LIM and calponin homology domains-containing protein 1 (Limch1), Mus musculus [Q3UH68]

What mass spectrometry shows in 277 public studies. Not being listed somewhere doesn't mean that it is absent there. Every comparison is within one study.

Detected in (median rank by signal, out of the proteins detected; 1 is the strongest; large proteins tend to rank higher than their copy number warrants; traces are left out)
diaphragm; rank 360 of 6100 (1 study)
glomerular endothelial cells; rank 300 of 4000 (1 study)
lung; rank 400 of 5000 (21 studies, middle half 220 to 600)
heart left ventricle; rank 490 of 4600 (4 studies, 410 to 1100)
sciatic nerve; rank 560 of 5500 (6 studies, 330 to 1200)
podocytes; rank 700 of 7400 (1 study)
alveolar type 2 cells; rank 520 of 3700 (1 study)
glomeruli; rank 890 of 9700 (1 study)
forebrain; rank 840 of 7600 (1 study)
embryo head; rank 890 of 7400 (1 study)
posterior presomitic mesoderm; rank 890 of 7400 (1 study)
kidney glomerulus; rank 1000 of 8800 (1 study)
muscle-tendon junction; rank 650 of 3400 (1 study)
cardiomyocytes; rank 810 of 3900 (2 studies, 500 to 1100)
cerebral microvessels; rank 640 of 2300 (1 study)
cortical neurons (Mus musculus with West Nile virus); rank 940 of 4800 (1 study)
anterior presomitic mesoderm; rank 1300 of 7500 (1 study)
heart; rank 890 of 3600 (31 studies, middle half 680 to 1500)
right ventricle; rank 1100 of 4900 (3 studies, 690 to 1100)
lung tumor; rank 1100 of 5000 (2 studies, 770 to 1400)
cortical astrocytes; rank 1300 of 6500 (1 study)
heart infarct border zone; rank 850 of 2900 (1 study)
thalamus; rank 1500 of 8800 (1 study)
skeletal muscle; rank 980 of 3700 (10 studies, middle half 670 to 1600)
left ventricle; rank 1200 of 4800 (5 studies, 710 to 1500)
B16-F10 cells; rank 1400 of 7400 (1 study)
dorsal root ganglion; rank 1500 of 7900 (3 studies, 420 to 1900)
glomerulus; rank 1300 of 5100 (4 studies, 730 to 2300)
left atrium; rank 1300 of 5300 (2 studies, 1200 to 1400)
cortical neurons; rank 1500 of 6000 (5 studies, 840 to 2600)
soleus muscle; rank 1300 of 4500 (6 studies, 470 to 1500)
right atrium; rank 1500 of 5500 (2 studies, 1400 to 1500)
tendon; rank 1200 of 3600 (1 study)
muscle; rank 1200 of 3500 (2 studies, 770 to 1700)
aorta; rank 1300 of 4000 (4 studies, 990 to 1800)
peripheral nerve; rank 1100 of 2900 (1 study)
astrocytes; rank 1800 of 6800 (2 studies, 1200 to 2400)
nucleus pulposus; rank 1400 of 4300 (1 study)
somites; rank 1900 of 7500 (1 study)
rectus femoris muscle; rank 1200 of 2700 (1 study)
tibialis anterior muscle; rank 1100 of 2500 (2 studies, 1100 to 1200)
gastrocnemius muscle; rank 1400 of 3800 (4 studies, 560 to 2000)
brain endothelial cells; rank 1600 of 4300 (5 studies, 990 to 2000)
aortic arch; rank 1100 of 1900 (2 studies, 850 to 1300)
quadriceps muscle; rank 1600 of 4200 (2 studies, 1300 to 1900)
thoracic aorta; rank 2200 of 7900 (1 study)
cerebral cortex; rank 1900 of 5600 (10 studies, middle half 1600 to 2500)
MIN6 cells; rank 2300 of 8300 (1 study)
NSC-34 cells; rank 2200 of 6300 (1 study)
cerebellum; rank 2000 of 5500 (9 studies, middle half 1900 to 2800)
neocortex; rank 2000 of 5100 (1 study)
subcutaneous white adipose tissue; rank 2200 of 6100 (3 studies, 980 to 3700)
striatum; rank 2200 of 5700 (7 studies, 1200 to 3800)
subcutaneous adipose tissue; rank 2400 of 6200 (2 studies, 2000 to 2700)
gonadal adipose tissue; rank 2400 of 6400 (1 study)
embryonic cerebral cortex; rank 2400 of 6200 (2 studies, 2100 to 2600)
brain; rank 2400 of 6000 (25 studies, middle half 2000 to 3200)
midbrain; rank 2200 of 5100 (1 study)
hippocampal neurons; rank 2600 of 7300 (2 studies, 2200 to 3100)
adipose tissue; rank 2500 of 6500 (1 study)
brainstem; rank 2200 of 5000 (2 studies, 1600 to 2800)
epididymal white adipose tissue; rank 2500 of 6200 (3 studies, 1000 to 2900)
cortico-hippocampal neurons; rank 2000 of 3800 (1 study)
prefrontal cortex; rank 2600 of 6200 (3 studies, 2200 to 3200)
frontal cortex; rank 2500 of 5400 (2 studies, 2400 to 2500)
visceral adipose tissue; rank 2700 of 6300 (2 studies, 2200 to 3300)
spinal cord; rank 2000 of 3400 (4 studies, 1600 to 2200)
small intestine; rank 2500 of 5200 (1 study)
olfactory bulb; rank 2100 of 3600 (3 studies, 1900 to 2400)
hippocampus; rank 2700 of 5800 (19 studies, middle half 2100 to 3100)
cardiac outflow tract; rank 2900 of 6200 (1 study)
brown adipose tissue; rank 2700 of 5300 (6 studies, 750 to 4200)
hypothalamus; rank 3000 of 6300 (5 studies, 2700 to 3900)
lung neutrophils; rank 2400 of 3800 (1 study)
ovary; rank 3400 of 7900 (1 study)
cancer-associated fibroblasts; rank 2900 of 5500 (1 study)
liver endothelial cells; rank 2500 of 4100 (1 study)
spleen; rank 3300 of 7000 (8 studies, middle half 1900 to 3400)
liver sinusoidal endothelial cells; rank 3300 of 6500 (1 study)
colon; rank 3400 of 6800 (4 studies, 790 to 5500)
dentate gyrus; rank 2900 of 4700 (1 study)
cortical GFP-negative cells; rank 2900 of 4700 (1 study)
N9 microglia; rank 3400 of 6300 (1 study)
cultured hippocampal neurons; rank 2900 of 4400 (1 study)
pancreatic islets; rank 4100 of 8400 (3 studies, 2300 to 5100)
kidney; rank 3600 of 6600 (13 studies, middle half 3000 to 4000)
Neuro-2a cells; rank 3800 of 6900 (3 studies, 2300 to 4200)
stomach; rank 3900 of 7100 (1 study)
head; rank 3600 of 5800 (1 study)
cortex; rank 3500 of 5400 (2 studies, 2900 to 4200)
retina; rank 3900 of 6700 (4 studies, 3000 to 4500)
hematopoietic progenitor cells; rank 3900 of 6600 (1 study)
kidney tubules; rank 3900 of 6600 (1 study)
neural retina; rank 4000 of 6200 (2 studies, 3600 to 4400)
embryonic fibroblasts; rank 4100 of 6700 (5 studies, 1900 to 4800)
mIMCD3 cells; rank 3800 of 5400 (1 study)
round spermatids; rank 4300 of 7000 (1 study)
thymus; rank 5000 of 7900 (2 studies, 4700 to 5200)
muscle stem cells; rank 4700 of 6900 (1 study)
CD8+ T cells; rank 5100 of 7700 (1 study)
gonadal white adipocytes; rank 5200 of 7600 (1 study)
spinal cord stem cell cultures; rank 5300 of 7700 (1 study)
primary neurons; rank 6000 of 9200 (1 study)

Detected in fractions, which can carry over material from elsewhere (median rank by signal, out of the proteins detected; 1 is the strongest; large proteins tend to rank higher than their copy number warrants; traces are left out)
spinal cord, insoluble fraction; rank 370 of 3800 (1 study)
lung, soluble fraction; rank 310 of 1900 (1 study)
lung, nuclear extract; rank 690 of 7400 (1 study)
lung, insoluble fraction; rank 400 of 2000 (1 study)
skeletal muscle, insoluble fraction; rank 420 of 1800 (1 study)
heart, membranes; rank 660 of 3800 (2 studies, 660 to 670)
lung, integral membranes; rank 520 of 2200 (1 study)
cerebral cortex, synaptoneurosomes; rank 1300 of 8600 (1 study)
heart left ventricle, soluble fraction; rank 1000 of 3800 (1 study)
brain and spinal cord, myelin; rank 1300 of 4400 (1 study)
brain, membranes; rank 1300 of 4600 (1 study)
brain microvessels, microvascular fragments; rank 2300 of 9100 (1 study)

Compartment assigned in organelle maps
actin-binding proteins; cortical neurons

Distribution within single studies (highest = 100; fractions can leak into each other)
right ventricle 100, left ventricle 87, left atrium 70, right atrium 50
glomerular endothelial cells 100, mesangial cells 1
muscle-tendon junction 100, skeletal muscle 94, tendon 42
brain 100, kidney 65, liver 37
lung 100, heart 54, skeletal muscle 31, brain 13, down to liver 2
dorsal spinal cord 100, sciatic nerve 94, dorsal root ganglion 36, paw skin 5
posterior presomitic mesoderm 100, anterior presomitic mesoderm 50, somites 33

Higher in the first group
smooth muscle Srf knockout vs Cre-negative control — whole aorta of Srf-floxed mice treated with tamoxifen — 2.2-fold (n=6)
smooth muscle Srf knockout vs Cre-negative control, both infused with angiotensin II — whole aorta of Srf-floxed mice treated with tamoxifen — 2.2-fold (n=6)
Elp3 knockout vs control, both with 50 nM rapamycin — mouse EPP2 pancreatic cancer cells with doxycycline-induced Cas9 — 1.7-fold (n=5)
50 nM rapamycin (40 h) vs DMSO in Elp3 knockout cells — mouse EPP2 pancreatic cancer cells with doxycycline-induced Cas9 — 1.6-fold (n=5)
high-fat diet-induced obesity vs chow-fed control — inguinal white adipose tissue of adult male C57BL/6J mice — 2-fold (n=5)
ethanol vs untreated, in Bbs4 knockout cells — mouse kidney medullary (KM) cells — quantified only in Bbs4 KO EtOH (n=3)
NPLC0393 vs no NPLC0393, both with CCl4 — liver of male C57BL/6 mice — 1.5-fold (n=3)
32 °C vs 37 °C, both in 350 mOsm/l medium — quiescent primary lung fibroblasts from mice, grown to confluence in culture — 1.3-fold (n=2)
tirapazamine-resistant subline (kept in 5 µM tirapazamine) vs parental line — mouse MH22a hepatoma cells — 2-fold (n=3)
4 weeks vs 1 week of age — spleen of C57BL/6J mice — 1.5-fold (n=10)

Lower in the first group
high-fat diet vs normal chow diet — aorta arch of adult male Ldlr-/- mice — 2.1-fold (n=5)
CYLD-deficient vs wild-type, day 4 of reprogramming — mouse embryonic fibroblasts and early iPSC colonies during reprogramming with Yamanaka factors — quantified only in WT day 4 (n=3)
day 3 vs day 0 of reprogramming, CYLD-deficient — mouse embryonic fibroblasts and early iPSC colonies during reprogramming with Yamanaka factors — 3.9-fold (n=3)
heterozygous Chchd10 mutant knock-in vs wild type — heart tissue of mice — 2-fold (n=4)
Rbm20 P635L knock-in vs wild type — NP-40 soluble fraction of left ventricles of 14-17 week old mice — 1.3-fold (n=6)
Rbm20 R636Q knock-in vs wild type — NP-40 soluble fraction of left ventricles of 14-17 week old mice — 1.3-fold (n=6)
CCl4 vs olive oil control — liver of male C57BL/6 mice — 1.4-fold (n=3)
bleomycin-induced fibrosis at day 28 vs healthy day 0 — lung tissue of mice — 1.5-fold (n=4)
bleomycin vs saline, in Vcan heterozygous mice — lung tissue of mice — 2.4-fold (n=3)
bleomycin (21 days) vs PBS, in wild type — lung of adult C57BL/6J mice — 1.4-fold (n=3)
Ndufs4 knockout vs non-targeting control — allograft tumors of mouse melanoma cells grown in C57BL/6 mice — 1.4-fold (n=4)
spared nerve injury vs sham surgery, 14 days after — sciatic nerve of 4-week-old male mice — 1.5-fold (n=6)

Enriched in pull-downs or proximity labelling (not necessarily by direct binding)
astrocyte TurboID pull-down vs tdTomato control pull-down, both PBS-injected — streptavidin pull-downs of biotinylated proteins from cortex of adult mice with astrocyte-specific AAV expression — 14-fold (n=3)
astrocyte TurboID pull-down vs tdTomato control pull-down, both LPS-injected — streptavidin pull-downs of biotinylated proteins from cortex of adult mice with astrocyte-specific AAV expression — 21-fold (n=3)
astrocyte TurboID endfoot pull-down vs tdTomato control pull-down, both LPS-injected — streptavidin pull-downs of biotinylated proteins from isolated cortical blood vessels of adult mice with astrocyte-specific AAV expression — quantified only in TurboID LPS (n=3)
BMAL1 pull-down vs IgG control, ZT4 — chromatin immunoprecipitates from formaldehyde-crosslinked lung of C57BL/6N mice — 3.1-fold (n=3)
BMAL1 pull-down vs IgG control, ZT7 — chromatin immunoprecipitates from formaldehyde-crosslinked lung of C57BL/6N mice — 2.1-fold (n=3)
R3 peptide pull-down vs A3 control peptide pull-down — pull-downs with biotinylated peptides from sciatic nerve axoplasm of mice — 7.7-fold (n=3)
neurofascin-155-TurboID proximity labelling vs no-TurboID control — streptavidin pull-downs from sternocleidomastoid muscle of biotin-injected mice — quantified only in Nfasc-TurboID (n=2)

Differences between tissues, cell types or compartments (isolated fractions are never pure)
isolated brain endothelial cells vs full brain tissue — Mus musculus — 4.2-fold higher (n=4)
dorsal spinal cord vs dorsal root ganglia — Mus musculus — 2.8-fold higher (n=6)
kidney vs brain — Mus musculus — 1.6-fold lower (n=2)
kidney vs liver, ZT7 — Mus musculus nuclear extract — quantified only in Kidney ZT7 (n=3)
liver vs brain — Mus musculus — 2.7-fold lower (n=2)
lung vs liver, ZT7 — Mus musculus nuclear extract — quantified only in Lung ZT7 (n=3)
lung vs liver, ZT10 — Mus musculus nuclear extract — quantified only in Lung ZT10 (n=3)
mesangial cells vs endothelial cells — Mus musculus — 160-fold lower (n=5)
nucleus vs cytosol — mouse neural stem cells — 1.5-fold lower (n=4)
right atrium vs right ventricle — heart tissue of mice — 2-fold lower (n=3)
somites vs anterior PSM at timepoint 1 — Mus musculus — 1.7-fold lower (n=4)
tendon vs central muscle — soleus muscle of mice, dissected into parts — 2.3-fold lower (n=4)
tendon vs muscle-tendon junction — soleus muscle of mice, dissected into parts — 2.6-fold lower (n=4)

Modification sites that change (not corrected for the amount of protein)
S192 phosphorylation (Q3UH68): pilocarpine-induced status epilepticus vs mock treatment, both 4 h after, diazepam given to both — hippocampus of adult male C57BL/6N mice — 1.3-fold higher (n=4)
S201 phosphorylation (Q3UH68): enalapril and metoprolol vs saline, in sham-operated mice — left ventricle tissue of adult mice — 1.9-fold lower (n=6)
S217 phosphorylation (Q3UH68): dexamethasone vs untreated, both insulin-stimulated — mouse 3T3-L1 adipocytes differentiated in culture — 5.6-fold lower (n=4)
S217 phosphorylation (Q3UH68): dexamethasone vs untreated, both unstimulated — mouse 3T3-L1 adipocytes differentiated in culture — 2.8-fold lower (n=4)
S217 phosphorylation (Q3UH68): HBSS starvation (1 h) vs fed DMEM, in ULK1-re-expressing cells — ULK1/ULK2 double knockout mouse embryonic fibroblasts — 1.5-fold lower (n=5)
S231 phosphorylation (Q3UH68): dexamethasone vs untreated, both insulin-stimulated — mouse 3T3-L1 adipocytes differentiated in culture — 10-fold lower (n=4)
S231 phosphorylation (Q3UH68): TNF vs untreated, both insulin-stimulated — mouse 3T3-L1 adipocytes differentiated in culture — 2.7-fold higher (n=4)
S231 phosphorylation (Q3UH68): TrkC D240A;D242A knock-in vs wild type — cortex of 4-6 week-old mice — 1.5-fold lower (n=4)
S233 phosphorylation (Q3UH68): antimycin A vs untreated, both insulin-stimulated — mouse 3T3-L1 adipocytes differentiated in culture — 2.2-fold higher (n=4)
S303 phosphorylation (Q3UH68): pilocarpine-induced status epilepticus vs mock treatment, both 4 h after, diazepam given to both — hippocampus of adult male C57BL/6N mice — 1.9-fold higher (n=4)
S377 phosphorylation (Q3UH68): norepinephrine (30 min) vs untreated — isolated pancreatic islets of mice — 1.5-fold lower (n=3)
S379 phosphorylation (Q3UH68): HBSS starvation (1 h) vs fed DMEM, in ULK1-re-expressing cells — ULK1/ULK2 double knockout mouse embryonic fibroblasts — 2.6-fold lower (n=5)
S471 phosphorylation (Q3UH68): enalapril and metoprolol vs saline, in sham-operated mice — left ventricle tissue of adult mice — 4.1-fold lower (n=6)
S493 phosphorylation (Q3UH68): enalapril and metoprolol vs saline, in sham-operated mice — left ventricle tissue of adult mice — 2.7-fold lower (n=6)
S523 phosphorylation (Q3UH68): HBSS starvation (1 h) vs fed DMEM, in ULK1-re-expressing cells — ULK1/ULK2 double knockout mouse embryonic fibroblasts — 2.5-fold lower (n=5)
S523 phosphorylation (Q3UH68): pilocarpine-induced status epilepticus vs mock treatment, both 4 h after, diazepam given to both — hippocampus of adult male C57BL/6N mice — 1.4-fold lower (n=4)
S719 phosphorylation (Q3UH68): dexamethasone vs untreated, both insulin-stimulated — mouse 3T3-L1 adipocytes differentiated in culture — 2.5-fold lower (n=4)
S719 phosphorylation (Q3UH68): dexamethasone vs untreated, both unstimulated — mouse 3T3-L1 adipocytes differentiated in culture — 2.4-fold lower (n=4)
S719 phosphorylation (Q3UH68): HBSS starvation (1 h) vs fed DMEM, in ULK1-re-expressing cells — ULK1/ULK2 double knockout mouse embryonic fibroblasts — 1.6-fold lower (n=5)
S719 phosphorylation (Q3UH68): 32 °C vs 37 °C, both in 350 mOsm/l medium — quiescent primary lung fibroblasts from mice, grown to confluence in culture — 1.8-fold higher (n=2)
S751 phosphorylation (Q3UH68): HBSS starvation (1 h) vs fed DMEM, in ULK1-re-expressing cells — ULK1/ULK2 double knockout mouse embryonic fibroblasts — 1.5-fold lower (n=5)
S757 phosphorylation (Q3UH68): insulin (100 nM, 10 min) vs no insulin, in control cells — mouse 3T3-L1 adipocytes differentiated in culture — 1.6-fold higher (n=6)
S757 phosphorylation (Q3UH68): insulin (100 nM, 10 min) vs no insulin, in dexamethasone-treated cells — mouse 3T3-L1 adipocytes differentiated in culture — 1.5-fold higher (n=4)
S757 phosphorylation (Q3UH68): insulin (100 nM, 10 min) vs no insulin, in MPQ-treated cells — mouse 3T3-L1 adipocytes differentiated in culture — 1.7-fold higher (n=4)
S757 phosphorylation (Q3UH68): dexamethasone vs untreated, both insulin-stimulated — mouse 3T3-L1 adipocytes differentiated in culture — 2.6-fold lower (n=4)
S757 phosphorylation (Q3UH68): dexamethasone vs untreated, both unstimulated — mouse 3T3-L1 adipocytes differentiated in culture — 2.5-fold lower (n=4)
S757 phosphorylation (Q3UH68): HBSS starvation (1 h) vs fed DMEM, in ULK1-re-expressing cells — ULK1/ULK2 double knockout mouse embryonic fibroblasts — 2.1-fold lower (n=5)
S757 phosphorylation (Q3UH68): pilocarpine-induced status epilepticus vs mock treatment, both 4 h after, diazepam given to both — hippocampus of adult male C57BL/6N mice — 1.6-fold higher (n=4)
S757 phosphorylation (Q3UH68): pilocarpine-induced status epilepticus vs mock treatment, both 24 h after, diazepam given to both — hippocampus of adult male C57BL/6N mice — 1.6-fold higher (n=4)
S973 phosphorylation (Q3UH68): dexamethasone vs untreated, both insulin-stimulated — mouse 3T3-L1 adipocytes differentiated in culture — 4.8-fold lower (n=4)
S973 phosphorylation (Q3UH68): 32 °C vs 37 °C, both in 350 mOsm/l medium — quiescent primary lung fibroblasts from mice, grown to confluence in culture — 1.4-fold higher (n=2)
T215 phosphorylation (Q3UH68): dexamethasone vs untreated, both insulin-stimulated — mouse 3T3-L1 adipocytes differentiated in culture — 6-fold lower (n=4)
T215 phosphorylation (Q3UH68): dexamethasone vs untreated, both unstimulated — mouse 3T3-L1 adipocytes differentiated in culture — 2.9-fold lower (n=4)
T215 phosphorylation (Q3UH68): compound 258 (2 h) vs vehicle (2 h) — muscle bundles of mice — 2.1-fold lower (n=5)
T255 phosphorylation (Q3UH68): norepinephrine (30 min) vs untreated — isolated pancreatic islets of mice — 1.9-fold lower (n=3)
T521 phosphorylation (Q3UH68): high KCl (56 mM, 5 min) vs low KCl (5.6 mM, 5 min) — cultured hippocampal neurons from mouse embryos (DIV21) — 2.1-fold lower (n=4)
T725 phosphorylation (Q3UH68): pilocarpine-induced status epilepticus vs mock treatment, both 4 h after, diazepam given to both — hippocampus of adult male C57BL/6N mice — 1.4-fold higher (n=4)
T725 phosphorylation (Q3UH68): 450 mOsm/l medium vs 350 mOsm/l control, both at 37 °C — quiescent primary lung fibroblasts from mice, grown to confluence in culture — 1.4-fold higher (n=2)
T725 phosphorylation (Q3UH68): 32 °C vs 37 °C, both in 350 mOsm/l medium — quiescent primary lung fibroblasts from mice, grown to confluence in culture — 2-fold higher (n=2)